== CG3699 – EG:BACR7A4.14 protein in Drosophila melanogaster ==

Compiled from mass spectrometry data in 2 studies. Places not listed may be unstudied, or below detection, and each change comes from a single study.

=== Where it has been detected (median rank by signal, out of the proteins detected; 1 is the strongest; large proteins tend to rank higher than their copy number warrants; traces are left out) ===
- whole body; rank 420 of 3100 (1 study)
- female reproductive tract; rank 550 of 1700 (1 study)
- male accessory gland; rank 650 of 1500 (1 study)

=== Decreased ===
- DJ-1beta knockout vs wild type — whole-body extracts of adult Drosophila melanogaster — 2.5-fold (n=3)